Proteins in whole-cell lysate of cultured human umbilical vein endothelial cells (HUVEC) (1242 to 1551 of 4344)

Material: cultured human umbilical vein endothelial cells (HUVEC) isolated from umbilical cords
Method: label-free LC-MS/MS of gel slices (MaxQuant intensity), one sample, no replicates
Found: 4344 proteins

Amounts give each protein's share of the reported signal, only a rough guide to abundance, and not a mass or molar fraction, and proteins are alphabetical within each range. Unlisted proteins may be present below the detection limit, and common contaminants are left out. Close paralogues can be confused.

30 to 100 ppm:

| Gene name | Protein id |
| --- | --- |
| AAK1 | Q2M2I8 |
| ABCF1 | Q8NE71 |
| ACAD9 | Q9H845 |
| ACSL1 | P33121 |
| ACSL3 | O95573 |
| ACTL6A | O96019 |
| ADAM9 | Q13443 |
| AGT | P01019 |
| AHCYL1/AHCYL2 | O43865 |
| AIMP2 | Q13155 |
| AIP | O00170 |
| AK2 | P54819 |
| AK3 | Q9UIJ7 |
| ALDH1B1 | P30837 |
| ALDH7A1 | P49419 |
| AMPH | P49418 |
| ANP32E | Q9BTT0 |
| AP1B1 | Q10567 |
| AP3S1 | Q92572 |
| APEH | P13798 |
| ARFGAP1 | Q8N6T3 |
| ARMCX1 | Q9P291 |
| ARMT1 | Q9H993 |
| ASCC3 | Q8N3C0 |
| ASL | P04424 |
| ATP5F1D | P30049 |
| ATP6V1E1 | P36543 |
| ATP6V1H | Q9UI12 |
| ATXN10 | Q9UBB4 |
| ATXN2L | Q8WWM7 |
| BAX | Q07812 |
| BCLAF1 | Q9NYF8 |
| BMX | P51813 |
| BOLA2 | Q9H3K6 |
| BPGM | P07738 |
| CBFB | Q13951 |
| CCDC50 | Q8IVM0 |
| CD151 | P48509 |
| CDK17 | Q00537 |
| CFI | P05156 |
| CFL2 | Q9Y281 |
| CHCHD3 | Q9NX63 |
| CHD4 | Q14839 |
| CISD2 | Q8N5K1 |
| CLTB | P09497 |
| CNBP | P62633 |
| CNOT1 | A5YKK6 |
| CNPY2 | Q9Y2B0 |
| COL5A1 | P20908 |
| COPS3 | Q9UNS2 |
| COX6C | P09669 |
| CPA4 | Q9UI42 |
| CPSF6 | Q16630 |
| CRK | P46108 |
| CRYZ | Q08257 |
| CSNK2B | P67870 |
| CTBP1 | Q13363 |
| CTBP2 | P56545 |
| CTSA | P10619 |
| CUL5 | Q93034 |
| CYB5R1 | Q9UHQ9 |
| CYC1 | P08574 |
| DCTN3 | O75935 |
| DDAH1 | O94760 |
| DDAH2 | O95865 |
| DDX23 | Q9BUQ8 |
| DDX42 | Q86XP3 |
| DHX30 | Q7L2E3 |
| DIABLO | Q9NR28 |
| DIS3 | Q9Y2L1 |
| DNAJA2 | O60884 |
| DNAJC10 | Q8IXB1 |
| DNAJC11 | Q9NVH1 |
| DNAJC13 | O75165 |
| DNAJC7 | Q99615 |
| DSP | P15924 |
| DUSP3 | P51452 |
| DYNC1LI1 | Q9Y6G9 |
| EDF1 | O60869 |
| EEF1E1 | O43324 |
| EIF2AK2 | P19525 |
| EIF2B1 | Q14232 |
| EIF2B3 | Q9NR50 |
| EIF4A2 | Q14240 |
| EIF4B | P23588 |
| ELAC2 | Q9BQ52 |
| ELOC | Q15369 |
| ERGIC1 | Q969X5 |
| ERH | P84090 |
| ESYT2 | A0FGR8 |
| FAM98B | Q52LJ0 |
| FEN1 | P39748 |
| FGD4 | Q96M96 |
| FLOT1 | O75955 |
| FLOT2 | Q14254 |
| GALK1 | P51570 |
| GBP4 | Q96PP9 |
| GCLM | P48507 |
| GEMIN5 | Q8TEQ6 |
| GFM1 | Q96RP9 |
| GFUS | Q13630 |
| GLB1 | P16278 |
| GLIPR2 | Q9H4G4 |
| GLOD4 | Q9HC38 |
| GMPR2 | Q9P2T1 |
| GNA11 | P29992 |
| GNAI3 | P08754 |
| GOLGA4 | Q13439 |
| GORASP2 | Q9H8Y8 |
| GPD2 | P43304 |
| GRHPR | Q9UBQ7 |
| GRSF1 | Q12849 |
| GSTK1 | Q9Y2Q3 |
| GSTM3 | P21266 |
| GTF2I | P78347 |
| H2AC14/H2AC12/H2AJ/… | Q99878 |
| HAGH | Q16775 |
| HCFC1 | P51610 |
| HGS | O14964 |
| HP1BP3 | Q5SSJ5 |
| HPRT1 | P00492 |
| HRAS | P01112 |
| IARS2 | Q9NSE4 |
| IFITM3/IFITM1/IFITM2 | Q01628 |
| IGF2R | P11717 |
| IMPA1 | P29218 |
| INF2 | Q27J81 |
| ISOC1 | Q96CN7 |
| ITGA2 | P17301 |
| KIFBP | Q96EK5 |
| KPNA4 | O00629 |
| KRT19 | P08727 |
| LGALS3 | P17931 |
| LMO7 | Q8WWI1 |
| LOX | P28300 |
| LPCAT2 | Q7L5N7 |
| LPP | Q93052 |
| LRG1 | P02750 |
| LRRC40 | Q9H9A6 |
| LTBP2 | Q14767 |
| LYPLA2 | O95372 |
| MAGED2 | Q9UNF1 |
| MAGT1 | Q9H0U3 |
| MAP4K4 | O95819 |
| MBOAT7 | Q96N66 |
| MCM2 | P49736 |
| MCM3 | P25205 |
| MCM4 | P33991 |
| MCTS1 | Q9ULC4 |
| MESD | Q14696 |
| MICAL2 | O94851 |
| MOV10 | Q9HCE1 |
| MPST | P25325 |
| MRPL15 | Q9P015 |
| MRPS22 | P82650 |
| MRTO4 | Q9UKD2 |
| MTPN | P58546 |
| MTREX | P42285 |
| MYADM | Q96S97 |
| MYG1 | Q9HB07 |
| NAA10 | P41227 |
| NAPG | Q99747 |
| NCKAP1 | Q9Y2A7 |
| NDUFA10 | O95299 |
| NDUFA8 | P51970 |
| NDUFB10 | O96000 |
| NDUFS3 | O75489 |
| NIFK | Q9BYG3 |
| NLN | Q9BYT8 |
| NMT1 | P30419 |
| NOL6 | Q9H6R4 |
| NSUN2 | Q08J23 |
| NUCB2 | P80303 |
| NUDT21 | O43809 |
| NUFIP2 | Q7Z417 |
| NUP107 | P57740 |
| NUP153 | P49790 |
| NUP155 | O75694 |
| NUP214 | P35658 |
| OPA1 | O60313 |
| ORM2 | P19652 |
| OXSR1 | O95747 |
| PAFAH1B3 | Q15102 |
| PALM2AKAP2 | Q9Y2D5 |
| PAPSS1 | O43252 |
| PDHA1 | P08559 |
| PDXK | O00764 |
| PFDN6 | O15212 |
| PGRMC1 | O00264 |
| PIN1 | Q13526 |
| PIR | O00625 |
| PLCG1 | P19174 |
| PLD3 | Q8IV08 |
| PLPBP | O94903 |
| POFUT1 | Q9H488 |
| PPIL1 | Q9Y3C6 |
| PPM1G | O15355 |
| PPP1R12A | O14974 |
| PPP5C | P53041 |
| PRKACA | P17612 |
| PRMT5 | O14744 |
| PROCR | Q9UNN8 |
| PRPF6 | O94906 |
| PRRC1 | Q96M27 |
| PRXL2A | Q9BRX8 |
| PSAT1 | Q9Y617 |
| PSMF1 | Q92530 |
| PTCD3 | Q96EY7 |
| PTPN11 | Q06124 |
| PXN | P49023 |
| RAB3GAP1 | Q15042 |
| RAB8A | P61006 |
| RABGGTA | Q92696 |
| RAC2 | P15153 |
| RAP2B | P61225 |
| RCC1 | P18754 |
| RCN3 | Q96D15 |
| RDH11 | Q8TC12 |
| RDX | P35241 |
| RHEB | Q15382 |
| RHOB | P62745 |
| RIGI | O95786 |
| RNF213 | Q63HN8 |
| RPS27L | Q71UM5 |
| RRM2 | P31350 |
| RRP12 | Q5JTH9 |
| RRP1B | Q14684 |
| RSU1 | Q15404 |
| S100A13 | Q99584 |
| S100A8 | P05109 |
| S100A9 | P06702 |
| SAA4 | P35542 |
| SACS | Q9NZJ4 |
| SAP18 | O00422 |
| SCAMP3 | O14828 |
| SDF4 | Q9BRK5 |
| SEC16A | O15027 |
| SEC23IP | Q9Y6Y8 |
| SEC24A | O95486 |
| SEPTIN10 | Q9P0V9 |
| SERPINB2 | P05120 |
| SF1 | Q15637 |
| SF3B6 | Q9Y3B4 |
| SFXN1 | Q9H9B4 |
| SH3BGRL3 | Q9H299 |
| SKIC3 | Q6PGP7 |
| SKP1 | P63208 |
| SLC12A4 | Q9UP95 |
| SLC16A1 | P53985 |
| SLC25A10 | B4DLN1 |
| SLC25A11 | Q02978 |
| SLIRP | Q9GZT3 |
| SMAD3/SMAD2 | P84022 |
| SMC1A | Q14683 |
| SMC2 | O95347 |
| SMC3 | Q9UQE7 |
| SMC4 | Q9NTJ3 |
| SMS | P52788 |
| SMU1 | Q2TAY7 |
| SNRNP40 | Q96DI7 |
| SNRPB/SNRPN | P14678 |
| SNRPE | P62304 |
| SPART | Q8N0X7 |
| SPCS3 | P61009 |
| SPTLC1 | O15269 |
| SRP9 | P49458 |
| SRSF9 | Q13242 |
| STAB1 | Q9NY15 |
| STK24 | Q9Y6E0 |
| STOML2 | Q9UJZ1 |
| STX7 | O15400 |
| SUCLA2 | Q9P2R7 |
| SUPT5H | O00267 |
| TBCB | Q99426 |
| TGFB2 | P61812 |
| THRAP3 | Q9Y2W1 |
| TIGAR | Q9NQ88 |
| TIMM50 | Q3ZCQ8 |
| TJP1 | Q07157 |
| TMED2 | Q15363 |
| TMEM165 | Q9HC07 |
| TMEM30A | Q9NV96 |
| TOMM22 | Q9NS69 |
| TOP2B | Q02880 |
| TRIM16 | O95361 |
| TRIOBP | Q9H2D6 |
| TRIP10 | Q15642 |
| TRIP13 | Q15645 |
| TSFM | P43897 |
| TSG101 | Q99816 |
| TST | Q16762 |
| TUBA4A | P68366 |
| TXNDC12 | O95881 |
| TXNDC17 | Q9BRA2 |
| TXNDC9 | O14530 |
| U2AF1 | Q01081 |
| UBA3 | Q8TBC4 |
| USP39 | Q53GS9 |
| USP7 | Q93009 |
| VAMP2 | P63027 |
| VBP1 | P61758 |
| VDAC3 | Q9Y277 |
| WDFY3 | Q8IZQ1 |
| WWTR1 | Q9GZV5 |
| XPNPEP1 | Q9NQW7 |
| XPO7 | Q9UIA9 |
| YTHDF2 | Q9Y5A9 |
| ZFPL1 | O95159 |
| ZMPSTE24 | O75844 |
| ZW10 | O43264 |